# Testis parenchyma proteome of 12-week-old Holstein-Friesian bull calves (Bos taurus) [1-338 of 4400]

Testicular parenchyma was taken from Holstein-Friesian bull calves at about 12 weeks of age, after the tunica albuginea, epididymis and rete testis were removed. The calves had been fed either a high or a moderate plane of nutrition from a few weeks of age, and both diet groups are pooled here. At this age the bovine testis is prepubertal, so its tubules hold mainly Sertoli cells and early germ cells, with Leydig and peritubular cells between them.

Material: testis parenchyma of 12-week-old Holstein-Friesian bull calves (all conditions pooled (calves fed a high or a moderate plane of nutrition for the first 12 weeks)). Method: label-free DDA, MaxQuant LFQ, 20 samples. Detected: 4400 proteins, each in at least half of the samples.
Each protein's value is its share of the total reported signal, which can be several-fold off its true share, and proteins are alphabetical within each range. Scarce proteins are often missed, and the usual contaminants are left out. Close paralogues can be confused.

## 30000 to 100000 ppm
symbol	accession	protein
ALB	P02769	Albumin

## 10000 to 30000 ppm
symbol	protein_id	description
ACTB	P60712	Actin, cytoplasmic 1
AHNAK	F1MCK2	Uncharacterized protein
CALR	P52193	Calreticulin
HSP90B1	Q95M18	Endoplasmin
HSPA5	Q0VCX2	Endoplasmic reticulum chaperone BiP
P4HB	P05307	Protein disulfide-isomerase
PDIA3	P38657	Protein disulfide-isomerase A3
TF	G3X6N3	Serotransferrin
VIM	P48616	Vimentin

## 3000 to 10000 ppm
gene	protein_id	protein_name
A2M	Q7SIH1	Alpha-2-macroglobulin
AKAP12	G3MWT9	Uncharacterized protein
ALDH1A1	P48644	Aldehyde dehydrogenase 1A1
APOA1	P15497	Apolipoprotein A-I
CALM	P62157	Calmodulin
CALU	Q3T0K1	Calumenin
canx	A7Z066	Canx protein
CKAP4	F1ME65	Uncharacterized protein
COL1A1	P02453	Collagen alpha-1(I) chain
EEF1A1	P68103	Elongation factor 1-alpha 1
F1MKS3	F1MKS3	Uncharacterized protein
FGA	P02672	Fibrinogen alpha chain
GSTA1	Q28035	Glutathione S-transferase A1
H1-2	P02253	Histone H1.2
H2BC12/H2BC15	Q2M2T1	Histone H2B type 1-K
HBA	P01966	Hemoglobin subunit alpha
HBB	P02070	Hemoglobin subunit beta
HSP90AA1	Q76LV2	Heat shock protein HSP 90-alpha
HSPA8	P19120	Heat shock cognate 71 kDa protein
LMNA	F1MYG5	Uncharacterized protein
LOC100297192	F1MLW7	Uncharacterized protein
MAP4	F1MAZ3	Microtubule-associated protein
MYH9	F1MQ37	Uncharacterized protein
NCL	E1B8K6	Uncharacterized protein
P62803	P62803	Histone H4
PDIA4	Q29RV1	Protein disulfide-isomerase A4
PEBP1	P13696	Phosphatidylethanolamine-binding protein 1
PPIB	P80311	Peptidyl-prolyl cis-trans isomerase B
PRDX4	Q9BGI2	Peroxiredoxin-4
PRKCSH	Q28034	Glucosidase 2 subunit beta
RCN1	G3N2L2	Uncharacterized protein
RRBP1	F1MDC1	Ribosome binding protein 1
SERPINA1	P34955	Alpha-1-antiproteinase
SERPINA3-1/SERPINA3-2	Q9TTE1	Serpin A3-1
SERPINH1	Q2KJH6	Serpin H1
SOD1	P00442	Superoxide dismutase [Cu-Zn]
SPTAN1	E1BFB0	Uncharacterized protein
TKT	A7Z014	TKT protein
TMSB4	P62326	Thymosin beta-4
TPM3	Q5KR47	Tropomyosin alpha-3 chain
TUBA1D	Q2HJ86	Tubulin alpha-1D chain
TUBB4B	Q3MHM5	Tubulin beta-4B chain

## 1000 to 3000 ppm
symbol	accession	name
A1BG	Q2KJF1	Alpha-1B-glycoprotein
ACO2	P20004	Aconitate hydratase, mitochondrial
ACTN4	A5D7D1	Alpha-actinin-4
AHCY	Q3MHL4	Adenosylhomocysteinase
ANXA5	P81287	Annexin A5
ATP5F1A	P19483	ATP synthase F(1) complex subunit alpha, mitochondrial
ATP5F1B	P00829	ATP synthase F(1) complex catalytic subunit beta, mitochondrial
ATP5PD	P13620	ATP synthase peripheral stalk subunit d, mitochondrial
B2M	P01888	Beta-2-microglobulin
BASP1	P80724	Brain acid soluble protein 1
BCAP31	Q5E9F1	B-cell receptor-associated protein 31
C3	Q2UVX4	Complement C3
CALD1	F1MLW0	Non-muscle caldesmon
CFL1	Q5E9F7	Cofilin-1
COL18A1	F1N6W9	Uncharacterized protein
CYB5R3	P07514	NADH-cytochrome b5 reductase 3
CYP17A1	P05185	Steroid 17-alpha-hydroxylase/17,20 lyase
DBI	P07107	Acyl-CoA-binding protein
ECSOD	A3KLR9	Superoxide dismutase
EEF2	Q3SYU2	Elongation factor 2
EMILIN1	E1BLS8	Uncharacterized protein
ENO1	Q9XSJ4	Alpha-enolase
EPB41L2	E1BDB0	Uncharacterized protein
ERP29	P81623	Endoplasmic reticulum resident protein 29
FGB	P02676	Fibrinogen beta chain
FGG	P12799	Fibrinogen gamma-B chain
FLNA	F1N169	Uncharacterized protein
G5E5T5	G5E5T5	Ig-like domain-containing protein
G6PD	F1MMK2	Glucose-6-phosphate 1-dehydrogenase
GANAB	F1N6Y1	Uncharacterized protein
GAPDH	P10096	Glyceraldehyde-3-phosphate dehydrogenase
GEMIN5	E1BJG3	Uncharacterized protein
GSTM1	Q9N0V4	Glutathione S-transferase Mu 1
GSTM3	F1MUX6	Glutathione S-transferase
H1-0	Q0IIJ2	Histone H1.0
H2AC20	A1A4R1	Histone H2A type 2-C
H3-3A/H3-5	Q5E9F8	Histone H3.3
HDGF	Q9XSK7	Hepatoma-derived growth factor
HMGB1	P10103	High mobility group protein B1
HNRNPA2B1	Q2HJ60	Heterogeneous nuclear ribonucleoproteins A2/B1
HNRNPK	Q3T0D0	Heterogeneous nuclear ribonucleoprotein K
HNRPD	A5D9H5	Heterogeneous nuclear ribonucleoprotein D
HPX	Q3SZV7	Hemopexin
HSP90AB1	Q76LV1	Heat shock protein HSP 90-beta
HSPA1B/HSPA1A	Q27965	Heat shock 70 kDa protein 1B
HSPA9	Q3ZCH0	Stress-70 protein, mitochondrial
HSPB1	Q3T149	Heat shock protein beta-1
HSPD1	P31081	60 kDa heat shock protein, mitochondrial
HSPE1	P61603	10 kDa heat shock protein, mitochondrial
HYOU1	E1B748	Uncharacterized protein
IDH1	Q9XSG3	Isocitrate dehydrogenase [NADP] cytoplasmic
ITGB1	P53712	Integrin beta-1
ITIH4	Q3T052	Inter-alpha-trypsin inhibitor heavy chain H4
KHSRP	F1MHR6	Uncharacterized protein
KNG1	P01044	Kininogen-1
KTN1	F1MLU7	Uncharacterized protein
LASP1	Q3B7M5	LIM and SH3 domain protein 1
LDHB	Q5E9B1	L-lactate dehydrogenase B chain
LMNB1	E1B8N6	Uncharacterized protein
LOC535277	A6QR15	LOC535277 protein
LOC784932	A0A0A0MPA0	Uncharacterized protein
LRPAP1	F6RBT3	Uncharacterized protein
MAP1B	F1N1S2	Uncharacterized protein
MAP2K1	Q0VD16	MAP2K1 protein
MARCKS	P12624	Myristoylated alanine-rich C-kinase substrate
MDH2	Q32LG3	Malate dehydrogenase, mitochondrial
MYL12B/MYL9	A4IF97	Myosin regulatory light chain 12B
MYL6	P60661	Myosin light polypeptide 6
NAP1L4	Q2TA40	Nucleosome assembly protein 1-like 4
NASP	Q2T9P4	Nuclear autoantigenic sperm protein
NPM1	Q3T160	Nucleophosmin
NUCB1	Q0P569	Nucleobindin-1
NUCB2	Q0IIH5	Nucleobindin 2
NUCKS1	Q29S11	Nuclear ubiquitous casein and cyclin-dependent kinase substrate 1
NUMA1	F1N7I5	Uncharacterized protein
ORM1	Q3SZR3	Alpha-1-acid glycoprotein
P13753	P13753	BOLA class I histocompatibility antigen, alpha chain BL3-7
PARK7	Q5E946	Parkinson disease protein 7 homolog
PARP1	P18493	Poly [ADP-ribose] polymerase 1
PDIA5	Q2KIL5	Protein disulfide-isomerase A5
PDIA6	A6QNL5	PDIA6 protein
PGK1	Q3T0P6	Phosphoglycerate kinase 1
PKM2	A5D984	Pyruvate kinase
PPIA	P62935	Peptidyl-prolyl cis-trans isomerase A
PRDX1	Q5E947	Peroxiredoxin-1
PRDX6	O77834	Peroxiredoxin-6
PSME1	Q4U5R3	Proteasome activator complex subunit 1
RBP1	P02694	Retinol-binding protein 1
RCN3	Q2KJ39	Reticulocalbin-3
RPLP2	P42899	Large ribosomal subunit protein P2
RPN1	A3KN04	Dolichyl-diphosphooligosaccharide--protein glycosyltransferase subunit 1
RPS27A/UBA52/UBB/…	P62992	Ubiquitin-ribosomal protein eS31 fusion protein
SAFB	E1B9I2	Uncharacterized protein
SERPINA3	G8JKW7	Uncharacterized protein
SH3GLB2	Q08DK5	Endophilin-B2
SLMAP	E1BMC6	Uncharacterized protein
SPARC	P13213	SPARC
SPTBN1	F1MYC9	Spectrin beta chain
ST13	A7E3S8	Heat shock 70kD protein binding protein
STIP1	Q3ZBZ8	Stress-induced-phosphoprotein 1
SYNE2	F1MF78	Uncharacterized protein
TLN1	F1MDH3	Uncharacterized protein
TPI1	Q5E956	Triosephosphate isomerase
TPR	E1BF47	Uncharacterized protein
TUBB5	Q2KJD0	Tubulin beta-5 chain
VCL	F1N789	Uncharacterized protein
VCP	Q3ZBT1	Transitional endoplasmic reticulum ATPase
YWHAE	P62261	14-3-3 protein epsilon
YWHAZ	P63103	14-3-3 protein zeta/delta

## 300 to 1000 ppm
gene	accession	protein_name
ADH5	Q3ZC42	Alcohol dehydrogenase class-3
AGA	F1MGY9	Uncharacterized protein
AHSG	P12763	Alpha-2-HS-glycoprotein
AK2	P08166	Adenylate kinase 2, mitochondrial
AKR7A2	F1MZC0	Aldo-keto reductase family 7 member A2
ALDH2	P20000	Aldehyde dehydrogenase, mitochondrial
ALDOA	A6QLL8	Fructose-bisphosphate aldolase
ALYREF	Q3T0I4	THO complex subunit 4
ANP32A	P51122	Acidic leucine-rich nuclear phosphoprotein 32 family member A
ANXA1	P46193	Annexin A1
ANXA2	P04272	Annexin A2
ANXA4	P13214	Annexin A4
ANXA6	P79134	Annexin A6
APEX1	P23196	DNA repair nuclease/redox regulator APEX1
APOA4	Q32PJ2	Apolipoprotein A-IV
ARHGDIA	P19803	Rho GDP-dissociation inhibitor 1
ATP1A1	Q08DA1	Sodium/potassium-transporting ATPase subunit alpha-1
ATP5F1D	P05630	ATP synthase F(1) complex subunit delta, mitochondrial
ATP5IF1	P01096	ATPase inhibitor, mitochondrial
ATP5PF	P02721	ATP synthase peripheral stalk subunit F6, mitochondrial
BCAM	Q9MZ08	Basal cell adhesion molecule
BOD1L1	F1N2G1	Uncharacterized protein
CAST	F1N161	Calpastatin
CCT2	Q3ZBH0	T-complex protein 1 subunit beta
CCT5	F1MWD3	Uncharacterized protein
CCT6A	Q3MHL7	T-complex protein 1 subunit zeta
CCT8	Q3ZCI9	T-complex protein 1 subunit theta
CDC37	Q5EAC6	Hsp90 co-chaperone Cdc37
CFDP2	F1MS40	Craniofacial development protein 2
CLGN	Q3SYT6	Calmegin
CLTA	P04973	Clathrin light chain A
CLTC	P49951	Clathrin heavy chain 1
CLU	P17697	Clusterin
CNPY2	Q1LZ72	Canopy 2 homolog (Zebrafish)
CNPY4	Q3SWX1	Protein canopy homolog 4
COL14A1	E1BA17	Uncharacterized protein
COL6A1	E1BI98	Uncharacterized protein
CP	F1N076	Uncharacterized protein
CTNNA1	Q3MHM6	Catenin alpha-1
CTTN	Q1RMR3	Cortactin
DCTN2	Q3ZCF0	Dynactin subunit 2
DDAH1	P56965	N(G),N(G)-dimethylarginine dimethylaminohydrolase 1
DES	O62654	Desmin
DPYSL2	O02675	Dihydropyrimidinase-related protein 2
DPYSL3	A7MBI5	DPYSL3 protein
DYNC1H1	E1BDX8	Uncharacterized protein
EEA1	F1MN61	Uncharacterized protein
EEF1B	Q5E983	Elongation factor 1-beta
EEF1D	A5D989	Elongation factor 1-delta
EIF4A1	Q3SZ54	Eukaryotic initiation factor 4A-I
EIF4B	F1MYS7	Uncharacterized protein
EIF5A	Q6EWQ7	Eukaryotic translation initiation factor 5A-1
EPHX2	F6QS88	Uncharacterized protein
ERP44	Q3T0L2	Endoplasmic reticulum resident protein 44
F1MLW8	F1MLW8	Uncharacterized protein
F1MZ96	F1MZ96	Ig-like domain-containing protein
FAM114A1	E1BFB9	Protein FAM114A2
FASN	F1N647	Fatty acid synthase
FKBP10	Q2HJ89	Peptidyl-prolyl cis-trans isomerase FKBP10
FKBP3	P26884	Peptidyl-prolyl cis-trans isomerase FKBP3
FKBP7	A6QPJ6	Peptidylprolyl isomerase
FKBP9	Q2KJC8	Peptidyl-prolyl cis-trans isomerase FKBP9
FOLH1	F1MUP1	Uncharacterized protein
FUBP1	F1MX51	Uncharacterized protein
FUS	Q28009	RNA-binding protein FUS
G3MZD8	G3MZD8	Uncharacterized protein
GC	F1N5M2	Vitamin D-binding protein
GDI2	P50397	Rab GDP dissociation inhibitor beta
GLG1	E1BDY3	Uncharacterized protein
GOLGA3	E1B970	Uncharacterized protein
GOLGA4	E1B7E3	Uncharacterized protein
GOLGB1	E1BKZ5	Uncharacterized protein
GSN	Q3SX14	Gelsolin
GSTP1	P28801	Glutathione S-transferase P
HIST2H2BE	F1N453	Histone H2B
HMGB2	P40673	High mobility group protein B2
HMGN1	P02316	Non-histone chromosomal protein HMG-14
HNRNPA1	P09867	Heterogeneous nuclear ribonucleoprotein A1
HNRNPA3	E1BEG2	Uncharacterized protein
HNRNPDL	F1N2T0	Uncharacterized protein
HNRNPL	E1BIB4	Uncharacterized protein
HNRNPM	F1MY44	Uncharacterized protein
HNRNPU	F1MFT4	Uncharacterized protein
HSPA4	E1BBY7	Uncharacterized protein
IGF2R	P08169	Cation-independent mannose-6-phosphate receptor
IGFBP7	F1MPP2	Uncharacterized protein
ILF3	F1MMA0	Uncharacterized protein
LAMA1	F1MEG3	Uncharacterized protein
LAMC1	F1MD77	Uncharacterized protein
LAP3	P00727	Cytosol aminopeptidase
LCP1	F1MYX5	Uncharacterized protein
LGALS1	P11116	Galectin-1
LIMA1	E1BDU8	Uncharacterized protein
LMAN1	F1ME46	Uncharacterized protein
LMNB2	F1MJI7	Uncharacterized protein
LRP1	E1BGJ0	Uncharacterized protein
LUM	Q05443	Lumican
LZTFL1	Q3ZBL4	Leucine zipper transcription factor-like protein 1
M6PRBP1	Q3SX32	Perilipin
MANF	P80513	Mesencephalic astrocyte-derived neurotrophic factor
MATR3	F1MXI4	Uncharacterized protein
MDH1	Q3T145	Malate dehydrogenase, cytoplasmic
MECP2	G3MYE7	Methyl-CpG-binding protein 2
MIA3	Q0VC16	Transport and Golgi organization protein 1 homolog
MSN	Q2HJ49	Moesin
MTDH	Q24JZ4	Metadherin
MYH10	Q27991	Myosin-10
NCAM1	P31836	Neural cell adhesion molecule 1
NDUFS1	P15690	NADH-ubiquinone oxidoreductase 75 kDa subunit, mitochondrial
NHERF1	Q3SZK8	Na(+)/H(+) exchange regulatory cofactor NHE-RF1
NME2	Q3T0Q4	Nucleoside diphosphate kinase B
NNT	P11024	NAD(P) transhydrogenase, mitochondrial
NUDC	Q17QG2	Nuclear migration protein nudC
NUTF2	Q32KP9	Nuclear transport factor 2
PACSIN2	Q1RMR9	Protein kinase C and casein kinase substrate in neurons 2
PBXIP1	A6QLY7	Pre-B-cell leukemia transcription factor-interacting protein 1
PEA15	Q0VCY8	Phosphoprotein enriched in astrocytes 15
PFN1	P02584	Profilin-1
PGAM1	Q3SZ62	Phosphoglycerate mutase 1
PGD	Q3ZCI4	6-phosphogluconate dehydrogenase, decarboxylating
PGM2	A6QQ11	PGM2 protein
PGRMC1	Q17QC0	Membrane-associated progesterone receptor component 1
PHB1	Q3T165	Prohibitin 1
PPID	P26882	Peptidyl-prolyl cis-trans isomerase D
PPP2R1A	Q32PI5	Serine/threonine-protein phosphatase 2A 65 kDa regulatory subunit A alpha isoform
PRDX2	Q9BGI3	Peroxiredoxin-2
PSMA7	Q3ZBG0	Proteasome subunit alpha type-7
PTGDS	O02853	Prostaglandin-H2 D-isomerase
PTMA	P01252	Prothymosin alpha
PTRF	E1BNE7	Caveolae associated protein 1
Q2KIU3	Q2KIU3	Protein HP-25 homolog 2
RAN	Q3T054	GTP-binding nuclear protein Ran
RBBP7	Q3SWX8	Histone-binding protein RBBP7
RCN2	Q0VCQ9	Reticulocalbin 2, EF-hand calcium binding domain
RPLP0	Q95140	Large ribosomal subunit protein uL10
RPS12	Q76I81	Small ribosomal subunit protein eS12
RPS19	Q32PD5	Small ribosomal subunit protein eS19
RPS20	Q3ZBH8	Small ribosomal subunit protein uS10
RPS25	Q56JX5	Small ribosomal subunit protein eS25
RPS3	Q3T169	Small ribosomal subunit protein uS3
RPSA	P26452	Small ribosomal subunit protein uS2
S100A11	F1MX83	Protein S100
SDF4	Q3ZBZ1	45 kDa calcium-binding protein
SERBP1	A1L5B7	SERPINE1 mRNA binding protein 1
SERPINF2	P28800	Alpha-2-antiplasmin
SET	F1MCF1	Uncharacterized protein
SF3B2	F1MC31	Uncharacterized protein
SFPQ	E1BQ37	Uncharacterized protein
SKP1	Q3ZCF3	S-phase kinase-associated protein 1
SND1	Q863B3	Staphylococcal nuclease domain-containing protein 1
SSB	P10881	Lupus La protein homolog
STAT1	B0JYL6	Signal transducer and activator of transcription
STMN1	Q3T0C7	Stathmin
SVIL	O46385	Supervillin
TAGLN	Q9TS87	Transgelin
TBCA	P48427	Tubulin-specific chaperone A
TCP1	Q32L40	T-complex protein 1 subunit alpha
TMED10	Q5E971	Transmembrane emp24 domain-containing protein 10
TMPO	F1MCA8	Uncharacterized protein
TPM1	Q5KR49	Tropomyosin alpha-1 chain
TPM2	Q5KR48	Tropomyosin beta chain
TPP1	Q0V8B6	Tripeptidyl-peptidase 1
TTLL12	F1N5K2	Uncharacterized protein
TTR	O46375	Transthyretin
TUFM	P49410	Elongation factor Tu, mitochondrial
TXN	O97680	Thioredoxin
TXNDC12	Q5E936	Thioredoxin domain-containing protein 12
UBA1	A3KMV5	Ubiquitin-like modifier-activating enzyme 1
UBE2N	Q0P5K3	Ubiquitin-conjugating enzyme E2 N
UCHL1	P23356	Ubiquitin carboxyl-terminal hydrolase isozyme L1
UCHL3	Q2TBG8	Ubiquitin carboxyl-terminal hydrolase isozyme L3
WDR1	Q2KJH4	WD repeat-containing protein 1
YBX1	P67808	Y-box-binding protein 1
YWHAB	P68250	14-3-3 protein beta/alpha
YWHAG	P68252	14-3-3 protein gamma
YWHAQ	Q3SZI4	14-3-3 protein theta
ZYX	Q08DQ6	Zyxin

ER chaperones and folding enzymes such as endoplasmin, BiP, calreticulin and several protein disulfide-isomerases rank near the top, which suits a tissue rich in secretory somatic cells. Serotransferrin, which Sertoli cells make, ranks high too, but so do plasma proteins such as albumin, haemoglobin, fibrinogen, alpha-1-antiproteinase and alpha-2-macroglobulin. Much of the transferrin may therefore come from blood held in the tissue.